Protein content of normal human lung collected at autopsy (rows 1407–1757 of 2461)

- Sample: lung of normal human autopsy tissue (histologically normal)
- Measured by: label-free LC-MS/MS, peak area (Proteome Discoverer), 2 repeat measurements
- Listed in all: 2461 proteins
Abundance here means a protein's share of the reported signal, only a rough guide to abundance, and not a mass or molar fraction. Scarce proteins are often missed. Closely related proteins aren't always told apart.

- Inositol polyphosphate 4-phosphatase type II (INPP4B) [O15327]; 33 ppm
- Golgi-associated plant pathogenesis-related protein 1 (GLIPR2) [Q9H4G4]; 33 ppm
- Serine/threonine-protein kinase OSR1 (OXSR1) [O95747]; 33 ppm
- Enhancer of mRNA-decapping protein 4 (EDC4) [Q6P2E9]; 33 ppm
- Sterol carrier protein 2 (SCP2) [P22307]; 33 ppm
- PDZ and LIM domain protein 1 (PDLIM1) [O00151]; 33 ppm
- ATP synthase peripheral stalk subunit F6, mitochondrial (ATP5PF) [P18859]; 33 ppm
- Protein phosphatase 1 regulatory subunit 12B (PPP1R12B) [O60237]; 33 ppm
- Dynactin subunit 1 (DCTN1) [Q14203]; 32 ppm
- Exocyst complex component 2 (EXOC2) [Q96KP1]; 32 ppm
- Nucleolar transcription factor 1 (UBTF) [P17480]; 32 ppm
- Splicing factor 3A subunit 1 (SF3A1) [Q15459]; 32 ppm
- Neuronal growth regulator 1 (NEGR1) [Q7Z3B1]; 32 ppm
- Tumor-associated calcium signal transducer 2 (TACSTD2) [P09758]; 32 ppm
- Receptor-type tyrosine-protein phosphatase eta (PTPRJ) [Q12913]; 32 ppm
- NAD-dependent malic enzyme, mitochondrial (ME2) [P23368]; 32 ppm
- Caspase-1 (CASP1) [P29466]; 32 ppm
- Calumenin (CALU) [O43852]; 32 ppm
- RNA-binding protein EWS (EWSR1) [Q01844]; 32 ppm
- Occludin (OCLN) [Q16625]; 32 ppm
- Serine/threonine-protein phosphatase 2A catalytic subunit alpha isoform (PPP2CA) [P67775]; 32 ppm
- Sortilin (SORT1) [Q99523]; 32 ppm
- Alkyldihydroxyacetonephosphate synthase, peroxisomal (AGPS) [O00116]; 32 ppm
- Cysteine and glycine-rich protein 2 (CSRP2) [Q16527]; 32 ppm
- COP9 signalosome complex subunit 4 (COPS4) [Q9BT78]; 32 ppm
- Transthyretin (TTR) [P02766]; 31 ppm
- Engulfment and cell motility protein 2 (ELMO2) [Q96JJ3]; 31 ppm
- EF-hand domain-containing protein D2 (EFHD2) [Q96C19]; 31 ppm
- Cytokine-like nuclear factor N-PAC (GLYR1) [Q49A26]; 31 ppm
- Exocyst complex component 7 (EXOC7) [Q9UPT5]; 31 ppm
- BOS complex subunit NOMO2 (NOMO2) [Q5JPE7]; 31 ppm
- Dehydrogenase/reductase SDR family member 6 (BDH2) [Q9BUT1]; 31 ppm
- Serine/threonine-protein phosphatase 2A catalytic subunit beta isoform (PPP2CB) [P62714]; 31 ppm
- Sorting nexin-6 (SNX6) [Q9UNH7]; 31 ppm
- 5'-AMP-activated protein kinase catalytic subunit alpha-1 (PRKAA1) [Q13131]; 30 ppm
- Nuclear pore complex protein Nup160 (NUP160) [Q12769]; 30 ppm
- Large ribosomal subunit protein eL29 (RPL29) [P47914]; 30 ppm
- Carnitine O-palmitoyltransferase 2, mitochondrial (CPT2) [P23786]; 30 ppm
- Crk-like protein (CRKL) [P46109]; 30 ppm
- Serine/arginine-rich splicing factor 11 (SRSF11) [Q05519]; 30 ppm
- EARP and GARP complex-interacting protein 1 (EIPR1) [Q53HC9]; 30 ppm
- PDZ and LIM domain protein 5 (PDLIM5) [Q96HC4]; 30 ppm
- Nuclear transport factor 2 (NUTF2) [P61970]; 30 ppm
- Sorting and assembly machinery component 50 homolog (SAMM50) [Q9Y512]; 30 ppm
- Palmitoyl-protein thioesterase ABHD10, mitochondrial (ABHD10) [Q9NUJ1]; 30 ppm
- Ubiquitin recognition factor in ER-associated degradation protein 1 (UFD1) [Q92890]; 30 ppm
- Glycine--tRNA ligase (GARS1) [P41250]; 30 ppm
- 2'-5'-oligoadenylate synthase 2 (OAS2) [P29728]; 30 ppm
- Succinate--CoA ligase [ADP-forming] subunit beta, mitochondrial (SUCLA2) [Q9P2R7]; 30 ppm
- UV excision repair protein RAD23 homolog A (RAD23A) [P54725]; 30 ppm
- Protocadherin-1 (PCDH1) [Q08174]; 30 ppm
- Actin-binding protein WASF2 (WASF2) [Q9Y6W5]; 29 ppm
- Immunoglobulin heavy variable 4-59 (IGHV4-59) [P01825]; 29 ppm
- NADH dehydrogenase [ubiquinone] 1 beta subcomplex subunit 10 (NDUFB10) [O96000]; 29 ppm
- NADH dehydrogenase [ubiquinone] iron-sulfur protein 3, mitochondrial (NDUFS3) [O75489]; 29 ppm
- Huntingtin-interacting protein 1 (HIP1) [O00291]; 29 ppm
- Large ribosomal subunit protein eL15 (RPL15) [P61313]; 29 ppm
- Dolichyl-diphosphooligosaccharide--protein glycosyltransferase 48 kDa subunit (DDOST) [P39656]; 29 ppm
- Adapter molecule crk (CRK) [P46108]; 29 ppm
- Ras-interacting protein 1 (RASIP1) [Q5U651]; 29 ppm
- Peptidyl-prolyl cis-trans isomerase FKBP5 (FKBP5) [Q13451]; 29 ppm
- Transmembrane emp24 domain-containing protein 4 (TMED4) [Q7Z7H5]; 29 ppm
- Succinate--CoA ligase [GDP-forming] subunit beta, mitochondrial (SUCLG2) [Q96I99]; 29 ppm
- Ras-related protein Rab-2B (RAB2B) [Q8WUD1]; 29 ppm
- Vacuolar protein sorting-associated protein 26C (VPS26C) [O14972]; 29 ppm
- Importin subunit alpha-3 (KPNA4) [O00629]; 28 ppm
- Membrane-associated progesterone receptor component 1 (PGRMC1) [O00264]; 28 ppm
- Eukaryotic translation initiation factor 3 subunit J (EIF3J) [O75822]; 28 ppm
- Spliceosome associated factor 3, U4/U6 recycling protein (SART3) [Q15020]; 28 ppm
- NADH dehydrogenase [ubiquinone] iron-sulfur protein 8, mitochondrial (NDUFS8) [O00217]; 28 ppm
- Serine/threonine-protein kinase Nek7 (NEK7) [Q8TDX7]; 28 ppm
- Eukaryotic translation initiation factor 2 subunit 3 (EIF2S3) [P41091]; 28 ppm
- Uncharacterized protein C11orf96 (C11orf96) [Q7Z7L8]; 28 ppm
- Golgi apparatus protein 1 (GLG1) [Q92896]; 28 ppm
- Latent-transforming growth factor beta-binding protein 2 (LTBP2) [Q14767]; 28 ppm
- 2-oxoglutarate dehydrogenase-like, mitochondrial (OGDHL) [Q9ULD0]; 28 ppm
- Splicing factor U2AF 65 kDa subunit (U2AF2) [P26368]; 28 ppm
- Eukaryotic translation initiation factor 3 subunit H (EIF3H) [O15372]; 28 ppm
- 26S proteasome regulatory subunit 4 (PSMC1) [P62191]; 28 ppm
- Histidine--tRNA ligase, cytoplasmic (HARS1) [P12081]; 28 ppm
- Eukaryotic translation initiation factor 6 (EIF6) [P56537]; 28 ppm
- CDGSH iron-sulfur domain-containing protein 1 (CISD1) [Q9NZ45]; 28 ppm
- Eukaryotic initiation factor 4A-III (EIF4A3) [P38919]; 28 ppm
- N-acylneuraminate cytidylyltransferase (CMAS) [Q8NFW8]; 28 ppm
- Lanosterol synthase (LSS) [P48449]; 28 ppm
- Prefoldin subunit 5 (PFDN5) [Q99471]; 28 ppm
- NADH dehydrogenase [ubiquinone] 1 alpha subcomplex subunit 7 (NDUFA7) [O95182]; 28 ppm
- Solute carrier family 2, facilitated glucose transporter member 3 (SLC2A3) [P11169]; 28 ppm
- Cytospin-A (SPECC1L) [Q69YQ0]; 28 ppm
- Proteasome subunit beta type-2 (PSMB2) [P49721]; 27 ppm
- Leucine-rich repeat-containing protein 47 (LRRC47) [Q8N1G4]; 27 ppm
- Nesprin-3 (SYNE3) [Q6ZMZ3]; 27 ppm
- E3 ubiquitin-protein ligase UBR4 (UBR4) [Q5T4S7]; 27 ppm
- 26S proteasome regulatory subunit 8 (PSMC5) [P62195]; 27 ppm
- Kinesin heavy chain isoform 5C (KIF5C) [O60282]; 27 ppm
- Kinesin heavy chain isoform 5A (KIF5A) [Q12840]; 27 ppm
- Stimulator of interferon genes protein (STING1) [Q86WV6]; 27 ppm
- Perforin-1 (PRF1) [P14222]; 27 ppm
- Unconventional myosin-XVIIIa (MYO18A) [Q92614]; 27 ppm
- Engulfment and cell motility protein 1 (ELMO1) [Q92556]; 27 ppm
- Probable aminopeptidase NPEPL1 (NPEPL1) [Q8NDH3]; 27 ppm
- ATP-dependent RNA helicase DDX3Y (DDX3Y) [O15523]; 27 ppm
- Serine/threonine-protein phosphatase 2A 55 kDa regulatory subunit B alpha isoform (PPP2R2A) [P63151]; 27 ppm
- Mesencephalic astrocyte-derived neurotrophic factor (MANF) [P55145]; 26 ppm
- TRIO and F-actin-binding protein (TRIOBP) [Q9H2D6]; 26 ppm
- NADH dehydrogenase [ubiquinone] iron-sulfur protein 6, mitochondrial (NDUFS6) [O75380]; 26 ppm
- GDH/6PGL endoplasmic bifunctional protein (H6PD) [O95479]; 26 ppm
- Chitotriosidase-1 (CHIT1) [Q13231]; 26 ppm
- NADH dehydrogenase [ubiquinone] 1 alpha subcomplex subunit 6 (NDUFA6) [P56556]; 26 ppm
- PRA1 family protein 2 (PRAF2) [O60831]; 26 ppm
- Complement component C7 (C7) [P10643]; 26 ppm
- Plexin domain-containing protein 2 (PLXDC2) [Q6UX71]; 26 ppm
- ADP-ribosylation factor 4 (ARF4) [P18085]; 26 ppm
- Replication protein A 32 kDa subunit (RPA2) [P15927]; 26 ppm
- Leucine--tRNA ligase, cytoplasmic (LARS1) [Q9P2J5]; 26 ppm
- WD40 repeat-containing protein SMU1 (SMU1) [Q2TAY7]; 26 ppm
- FERM, ARHGEF and pleckstrin domain-containing protein 1 (FARP1) [Q9Y4F1]; 26 ppm
- Dynein axonemal heavy chain 5 (DNAH5) [Q8TE73]; 26 ppm
- ATP-dependent 6-phosphofructokinase, platelet type (PFKP) [Q01813]; 26 ppm
- Proteasome subunit beta type-5 (PSMB5) [P28074]; 26 ppm
- Ras-related protein Ral-A (RALA) [P11233]; 26 ppm
- Negative elongation factor B (NELFB) [Q8WX92]; 26 ppm
- Protein sel-1 homolog 1 (SEL1L) [Q9UBV2]; 26 ppm
- Heterogeneous nuclear ribonucleoprotein U-like protein 1 (HNRNPUL1) [Q9BUJ2]; 26 ppm
- Heat shock protein 105 kDa (HSPH1) [Q92598]; 26 ppm
- 26S proteasome non-ATPase regulatory subunit 6 (PSMD6) [Q15008]; 26 ppm
- Glutathione reductase, mitochondrial (GSR) [P00390]; 26 ppm
- Pre-B-cell leukemia transcription factor-interacting protein 1 (PBXIP1) [Q96AQ6]; 26 ppm
- Complement component C6 (C6) [P13671]; 25 ppm
- SPARC (SPARC) [P09486]; 25 ppm
- Tyrosine-protein kinase Lck (LCK) [P06239]; 25 ppm
- NADPH oxidase 2 (CYBB) [P04839]; 25 ppm
- Eukaryotic translation initiation factor 2 subunit 2 (EIF2S2) [P20042]; 25 ppm
- Cleavage and polyadenylation specificity factor subunit 1 (CPSF1) [Q10570]; 25 ppm
- LIM domain and actin-binding protein 1 (LIMA1) [Q9UHB6]; 25 ppm
- Dystrophin (DMD) [P11532]; 25 ppm
- Patatin-like phospholipase domain-containing protein 6 (PNPLA6) [Q8IY17]; 25 ppm
- Protein ERGIC-53 (LMAN1) [P49257]; 25 ppm
- Protein XRP2 (RP2) [O75695]; 25 ppm
- NAD(P)H-hydrate epimerase (NAXE) [Q8NCW5]; 25 ppm
- Ragulator complex protein LAMTOR1 (LAMTOR1) [Q6IAA8]; 25 ppm
- Coiled-coil domain-containing protein 93 (CCDC93) [Q567U6]; 25 ppm
- Signal transducer and activator of transcription 6 (STAT6) [P42226]; 25 ppm
- Metastasis-associated protein MTA2 (MTA2) [O94776]; 25 ppm
- DNA repair protein RAD50 (RAD50) [Q92878]; 25 ppm
- Large ribosomal subunit protein uL6 (RPL9) [P32969]; 24 ppm
- Protein S100-A16 (S100A16) [Q96FQ6]; 24 ppm
- Inositol-3-phosphate synthase 1 (ISYNA1) [Q9NPH2]; 24 ppm
- Persulfide dioxygenase ETHE1, mitochondrial (ETHE1) [O95571]; 24 ppm
- Cytohesin-2 (CYTH2) [Q99418]; 24 ppm
- Cytohesin-3 (CYTH3) [O43739]; 24 ppm
- Cytohesin-1 (CYTH1) [Q15438]; 24 ppm
- Vacuolar protein sorting-associated protein 45 (VPS45) [Q9NRW7]; 24 ppm
- Vigilin (HDLBP) [Q00341]; 24 ppm
- Beta-hexosaminidase subunit beta (HEXB) [P07686]; 24 ppm
- Tetraspanin-9 (TSPAN9) [O75954]; 24 ppm
- Constitutive coactivator of PPAR-gamma-like protein 1 (FAM120A) [Q9NZB2]; 24 ppm
- CCR4-NOT transcription complex subunit 1 (CNOT1) [A5YKK6]; 24 ppm
- Adhesion G protein-coupled receptor E2 (ADGRE2) [Q9UHX3]; 24 ppm
- Cytochrome b-245 light chain (CYBA) [P13498]; 24 ppm
- Coagulation factor IX (F9) [P00740]; 24 ppm
- Small ribosomal subunit protein eS27 (RPS27) [P42677]; 24 ppm
- Tyrosine-protein phosphatase non-receptor type 1 (PTPN1) [P18031]; 24 ppm
- CD5 antigen-like (CD5L) [O43866]; 24 ppm
- Dolichyl-diphosphooligosaccharide--protein glycosyltransferase subunit STT3B (STT3B) [Q8TCJ2]; 24 ppm
- Serine-threonine kinase receptor-associated protein (STRAP) [Q9Y3F4]; 24 ppm
- Complement component C8 gamma chain (C8G) [P07360]; 24 ppm
- Sickle tail protein homolog (KIAA1217) [Q5T5P2]; 24 ppm
- Gamma-soluble NSF attachment protein (NAPG) [Q99747]; 24 ppm
- Extended synaptotagmin-2 (ESYT2) [A0FGR8]; 24 ppm
- Vitamin K-dependent protein S (PROS1) [P07225]; 23 ppm
- Eukaryotic translation initiation factor 4 gamma 2 (EIF4G2) [P78344]; 23 ppm
- Superkiller complex protein 3 (SKIC3) [Q6PGP7]; 23 ppm
- Proteasome subunit alpha type-2 (PSMA2) [P25787]; 23 ppm
- CLIP-associating protein 2 (CLASP2) [O75122]; 23 ppm
- CLIP-associating protein 1 (CLASP1) [Q7Z460]; 23 ppm
- Ubiquitin thioesterase OTUB1 (OTUB1) [Q96FW1]; 23 ppm
- Small ribosomal subunit protein eS4, Y isoform 1 (RPS4Y1) [P22090]; 23 ppm
- Ras GTPase-activating protein-binding protein 1 (G3BP1) [Q13283]; 23 ppm
- Complex I assembly factor ACAD9, mitochondrial (ACAD9) [Q9H845]; 23 ppm
- Voltage-dependent calcium channel subunit alpha-2/delta-1 (CACNA2D1) [P54289]; 23 ppm
- Protein RER1 (RER1) [O15258]; 23 ppm
- C-1-tetrahydrofolate synthase, cytoplasmic (MTHFD1) [P11586]; 23 ppm
- Lymphocyte function-associated antigen 3 (CD58) [P19256]; 23 ppm
- GTPase IMAP family member 5 (GIMAP5) [Q96F15]; 23 ppm
- Secretory carrier-associated membrane protein 2 (SCAMP2) [O15127]; 23 ppm
- Alanine--tRNA ligase, cytoplasmic (AARS1) [P49588]; 23 ppm
- Protein FAM98B (FAM98B) [Q52LJ0]; 23 ppm
- Mitogen-activated protein kinase kinase kinase 3 (MAP3K3) [Q99759]; 23 ppm
- Probable serine carboxypeptidase CPVL (CPVL) [Q9H3G5]; 23 ppm
- Isocitrate dehydrogenase [NAD] subunit alpha, mitochondrial (IDH3A) [P50213]; 23 ppm
- RNA-splicing ligase RtcB homolog (RTCB) [Q9Y3I0]; 23 ppm
- Cathelicidin antimicrobial peptide (CAMP) [P49913]; 23 ppm
- Exocyst complex component 4 (EXOC4) [Q96A65]; 23 ppm
- Protein AMBP (AMBP) [P02760]; 23 ppm
- Hepatoma-derived growth factor (HDGF) [P51858]; 23 ppm
- Vacuolar protein sorting-associated protein 26A (VPS26A) [O75436]; 23 ppm
- Coronin-7 (CORO7) [P57737]; 23 ppm
- C-type lectin domain family 14 member A (CLEC14A) [Q86T13]; 23 ppm
- Cytochrome b-c1 complex subunit Rieske, mitochondrial (UQCRFS1) [P47985]; 22 ppm
- Alpha-1,3/1,6-mannosyltransferase ALG2 (ALG2) [Q9H553]; 22 ppm
- Proteasome activator complex subunit 2 (PSME2) [Q9UL46]; 22 ppm
- Mitochondrial proton/calcium exchanger protein (LETM1) [O95202]; 22 ppm
- Syntaxin-binding protein 3 (STXBP3) [O00186]; 22 ppm
- Metaxin-2 (MTX2) [O75431]; 22 ppm
- Protein FMC1 homolog (FMC1) [Q96HJ9]; 22 ppm
- Afamin (AFM) [P43652]; 22 ppm
- Paladin (PALD1) [Q9ULE6]; 22 ppm
- Antigen peptide transporter 1 (TAP1) [Q03518]; 22 ppm
- T-box brain protein 1 (TBR1) [Q16650]; 22 ppm
- NAD-dependent protein deacetylase sirtuin-3, mitochondrial (SIRT3) [Q9NTG7]; 22 ppm
- Plexin-C1 (PLXNC1) [O60486]; 22 ppm
- Tyrosine-protein kinase CSK (CSK) [P41240]; 22 ppm
- Protein argonaute-4 (AGO4) [Q9HCK5]; 22 ppm
- Protein argonaute-3 (AGO3) [Q9H9G7]; 22 ppm
- Protein argonaute-1 (AGO1) [Q9UL18]; 22 ppm
- Alpha-2-macroglobulin receptor-associated protein (LRPAP1) [P30533]; 22 ppm
- Signal transducing adapter molecule 1 (STAM) [Q92783]; 22 ppm
- Rho GTPase-activating protein 25 (ARHGAP25) [P42331]; 22 ppm
- Bifunctional coenzyme A synthase (COASY) [Q13057]; 22 ppm
- Paralemmin-1 (PALM) [O75781]; 22 ppm
- Serine/threonine-protein phosphatase 2A 56 kDa regulatory subunit alpha isoform (PPP2R5A) [Q15172]; 22 ppm
- Stalled ribosome sensor GCN1 (GCN1) [Q92616]; 21 ppm
- Long-chain-fatty-acid--CoA ligase 4 (ACSL4) [O60488]; 21 ppm
- Intercellular adhesion molecule 3 (ICAM3) [P32942]; 21 ppm
- Protein transport protein Sec23A (SEC23A) [Q15436]; 21 ppm
- ADP-ribosylation factor-like protein 2 (ARL2) [P36404]; 21 ppm
- Wolframin (WFS1) [O76024]; 21 ppm
- Adaptin ear-binding coat-associated protein 2 (NECAP2) [Q9NVZ3]; 21 ppm
- Cohesin subunit SA-2 (STAG2) [Q8N3U4]; 21 ppm
- Protein phosphatase 1 regulatory subunit 12A (PPP1R12A) [O14974]; 21 ppm
- Nuclear pore membrane glycoprotein 210 (NUP210) [Q8TEM1]; 21 ppm
- 28 kDa heat- and acid-stable phosphoprotein (PDAP1) [Q13442]; 21 ppm
- Transmembrane protein 245 (TMEM245) [Q9H330]; 21 ppm
- Proteolipid protein 2 (PLP2) [Q04941]; 21 ppm
- Cyclin-dependent kinase 5 (CDK5) [Q00535]; 21 ppm
- Nucleolar protein 56 (NOP56) [O00567]; 21 ppm
- GTP-binding protein Rit1 (RIT1) [Q92963]; 21 ppm
- 26S proteasome non-ATPase regulatory subunit 12 (PSMD12) [O00232]; 21 ppm
- Lon protease homolog, mitochondrial (LONP1) [P36776]; 21 ppm
- Integrin alpha-8 (ITGA8) [P53708]; 21 ppm
- Inosine-5'-monophosphate dehydrogenase 1 (IMPDH1) [P20839]; 21 ppm
- Sarcolemmal membrane-associated protein (SLMAP) [Q14BN4]; 21 ppm
- Neutrophil cytosol factor 1 (NCF1) [P14598]; 21 ppm
- 26S proteasome non-ATPase regulatory subunit 9 (PSMD9) [O00233]; 21 ppm
- DDRGK domain-containing protein 1 (DDRGK1) [Q96HY6]; 21 ppm
- N-acetyl-D-glucosamine kinase (NAGK) [Q9UJ70]; 21 ppm
- Interferon-inducible double-stranded RNA-dependent protein kinase activator A (PRKRA) [O75569]; 21 ppm
- Exocyst complex component 8 (EXOC8) [Q8IYI6]; 21 ppm
- Synaptojanin-2-binding protein (SYNJ2BP) [P57105]; 20 ppm
- Nucleolar RNA helicase 2 (DDX21) [Q9NR30]; 20 ppm
- Intelectin-1 (ITLN1) [Q8WWA0]; 20 ppm
- Omega-amidase NIT2 (NIT2) [Q9NQR4]; 20 ppm
- Focal adhesion kinase 1 (PTK2) [Q05397]; 20 ppm
- E3 ubiquitin-protein ligase TRIM58 (TRIM58) [Q8NG06]; 20 ppm
- Pinin (PNN) [Q9H307]; 20 ppm
- Hexokinase-3 (HK3) [P52790]; 20 ppm
- AP-1 complex subunit gamma-1 (AP1G1) [O43747]; 20 ppm
- Phosphatidylinositol 5-phosphate 4-kinase type-2 beta (PIP4K2B) [P78356]; 20 ppm
- Thymidine kinase 2, mitochondrial (TK2) [O00142]; 20 ppm
- CYFIP-related Rac1 interactor B (CYRIB) [Q9NUQ9]; 20 ppm
- NEDD8-conjugating enzyme Ubc12 (UBE2M) [P61081]; 20 ppm
- Thioredoxin-like protein 1 (TXNL1) [O43396]; 20 ppm
- Oxysterol-binding protein-related protein 9 (OSBPL9) [Q96SU4]; 20 ppm
- Inositol 1,4,5-trisphosphate-gated calcium channel ITPR1 (ITPR1) [Q14643]; 20 ppm
- Leucine-rich repeat flightless-interacting protein 1 (LRRFIP1) [Q32MZ4]; 20 ppm
- 2-hydroxyacyl-CoA lyase 2 (ILVBL) [A1L0T0]; 19 ppm
- Cell surface hyaluronidase CEMIP2 (CEMIP2) [Q9UHN6]; 19 ppm
- Non-secretory ribonuclease (RNASE2) [P10153]; 19 ppm
- EF-hand domain-containing protein D1 (EFHD1) [Q9BUP0]; 19 ppm
- Eukaryotic translation initiation factor 3 subunit F (EIF3F) [O00303]; 19 ppm
- B-cell receptor-associated protein 31 (BCAP31) [P51572]; 19 ppm
- Prenylcysteine oxidase 1-like (PCYOX1L) [Q8NBM8]; 19 ppm
- 5'-AMP-activated protein kinase subunit gamma-1 (PRKAG1) [P54619]; 19 ppm
- Developmentally-regulated GTP-binding protein 1 (DRG1) [Q9Y295]; 19 ppm
- Interferon-induced, double-stranded RNA-activated protein kinase (EIF2AK2) [P19525]; 19 ppm
- ADP-ribosylation factor 6 (ARF6) [P62330]; 19 ppm
- Nuclear receptor-binding protein (NRBP1) [Q9UHY1]; 19 ppm
- Superkiller complex protein 2 (SKIC2) [Q15477]; 19 ppm
- Sorting nexin-5 (SNX5) [Q9Y5X3]; 19 ppm
- DNA topoisomerase 1 (TOP1) [P11387]; 19 ppm
- FH1/FH2 domain-containing protein 1 (FHOD1) [Q9Y613]; 19 ppm
- Aldehyde dehydrogenase family 3 member B1 (ALDH3B1) [P43353]; 19 ppm
- Sister chromatid cohesion protein PDS5 homolog B (PDS5B) [Q9NTI5]; 19 ppm
- Adenosylhomocysteinase (AHCY) [P23526]; 19 ppm
- V-type proton ATPase subunit d 1 (ATP6V0D1) [P61421]; 19 ppm
- RNA-binding protein 39 (RBM39) [Q14498]; 19 ppm
- SWI/SNF-related matrix-associated actin-dependent regulator of chromatin subfamily A member 5 (SMARCA5) [O60264]; 19 ppm
- Serine-protein kinase ATM (ATM) [Q13315]; 19 ppm
- Interferon-induced protein with tetratricopeptide repeats 5 (IFIT5) [Q13325]; 19 ppm
- TSC22 domain family protein 1 (TSC22D1) [Q15714]; 18 ppm
- Mothers against decapentaplegic homolog 3 (SMAD3) [P84022]; 18 ppm
- Early endosome antigen 1 (EEA1) [Q15075]; 18 ppm
- Structural maintenance of chromosomes protein 1A (SMC1A) [Q14683]; 18 ppm
- Protein DDI1 homolog 2 (DDI2) [Q5TDH0]; 18 ppm
- Nuclear body protein SP140-like protein (SP140L) [Q9H930]; 18 ppm
- Equilibrative nucleoside transporter 1 (SLC29A1) [Q99808]; 18 ppm
- IgG receptor FcRn large subunit p51 (FCGRT) [P55899]; 18 ppm
- THO complex subunit 4 (ALYREF) [Q86V81]; 18 ppm
- Complement factor H-related protein 2 (CFHR2) [P36980]; 18 ppm
- Acidic leucine-rich nuclear phosphoprotein 32 family member A (ANP32A) [P39687]; 18 ppm
- Serine/threonine-protein phosphatase 2A 55 kDa regulatory subunit B gamma isoform (PPP2R2C) [Q9Y2T4]; 18 ppm
- Apoptotic chromatin condensation inducer in the nucleus (ACIN1) [Q9UKV3]; 18 ppm
- PAT complex subunit CCDC47 (CCDC47) [Q96A33]; 18 ppm
- Diablo IAP-binding mitochondrial protein (DIABLO) [Q9NR28]; 18 ppm
- Inhibitor of nuclear factor kappa-B kinase-interacting protein (IKBIP) [Q70UQ0]; 18 ppm
- Beta-arrestin-1 (ARRB1) [P49407]; 18 ppm
- Signal peptidase complex catalytic subunit SEC11C (SEC11C) [Q9BY50]; 18 ppm
- Translocator protein (TSPO) [P30536]; 18 ppm
- Ubiquitin-conjugating enzyme E2 N (UBE2N) [P61088]; 18 ppm
- Microtubule-associated protein 1S (MAP1S) [Q66K74]; 18 ppm
- AP-3 complex subunit sigma-1 (AP3S1) [Q92572]; 18 ppm
- Protein kinase C beta type (PRKCB) [P05771]; 18 ppm
- Serine protease HTRA1 (HTRA1) [Q92743]; 18 ppm
- Ragulator complex protein LAMTOR3 (LAMTOR3) [Q9UHA4]; 18 ppm
- Tumor protein D52 (TPD52) [P55327]; 18 ppm
- U1 small nuclear ribonucleoprotein 70 kDa (SNRNP70) [P08621]; 18 ppm
- Gamma-tubulin complex component 2 (TUBGCP2) [Q9BSJ2]; 17 ppm
- Tripartite motif-containing protein 3 (TRIM3) [O75382]; 17 ppm
- Poly(U)-binding-splicing factor PUF60 (PUF60) [Q9UHX1]; 17 ppm
- Protein phosphatase 1F (PPM1F) [P49593]; 17 ppm
- Transient receptor potential cation channel subfamily V member 2 (TRPV2) [Q9Y5S1]; 17 ppm
- Golgi integral membrane protein 4 (GOLIM4) [O00461]; 17 ppm
- Vacuolar protein sorting-associated protein 18 homolog (VPS18) [Q9P253]; 17 ppm
- Ammonium transporter Rh type A (RHAG) [Q02094]; 17 ppm
- UMP-CMP kinase 2, mitochondrial (CMPK2) [Q5EBM0]; 17 ppm
- Splicing factor 3B subunit 2 (SF3B2) [Q13435]; 17 ppm
- Putative protein-lysine deacylase ABHD14B (ABHD14B) [Q96IU4]; 17 ppm
- Nuclear autoantigen Sp-100 (SP100) [P23497]; 17 ppm
- ATP-binding cassette sub-family F member 1 (ABCF1) [Q8NE71]; 17 ppm
- ATP-dependent 6-phosphofructokinase, muscle type (PFKM) [P08237]; 17 ppm
- Superkiller complex protein 8 (SKIC8) [Q9GZS3]; 17 ppm
- Splicing factor 3B subunit 6 (SF3B6) [Q9Y3B4]; 17 ppm
- Cyclin-G-associated kinase (GAK) [O14976]; 17 ppm
- Trafficking protein particle complex subunit 6B (TRAPPC6B) [Q86SZ2]; 17 ppm
- Delta-aminolevulinic acid dehydratase (ALAD) [P13716]; 17 ppm
- Signal transducer and activator of transcription 5B (STAT5B) [P51692]; 17 ppm
- Acyl-protein thioesterase 1 (LYPLA1) [O75608]; 17 ppm
- DNA topoisomerase 2-beta (TOP2B) [Q02880]; 17 ppm
- ERO1-like protein alpha (ERO1A) [Q96HE7]; 17 ppm
- Microtubule-associated protein RP/EB family member 3 (MAPRE3) [Q9UPY8]; 17 ppm
- WD repeat and FYVE domain-containing protein 1 (WDFY1) [Q8IWB7]; 17 ppm
- Nuclear pore glycoprotein p62 (NUP62) [P37198]; 17 ppm
- Junctional cadherin 5-associated protein (JCAD) [Q9P266]; 17 ppm
- Sorting nexin-3 (SNX3) [O60493]; 17 ppm
- Tyrosine-protein phosphatase non-receptor type substrate 1 (SIRPA) [P78324]; 17 ppm
- Epidermal growth factor receptor substrate 15 (EPS15) [P42566]; 17 ppm
- E3 SUMO-protein ligase RanBP2 (RANBP2) [P49792]; 17 ppm
- Arfaptin-1 (ARFIP1) [P53367]; 17 ppm
- Calcyphosin (CAPS) [Q13938]; 16 ppm
- Sorting nexin-1 (SNX1) [Q13596]; 16 ppm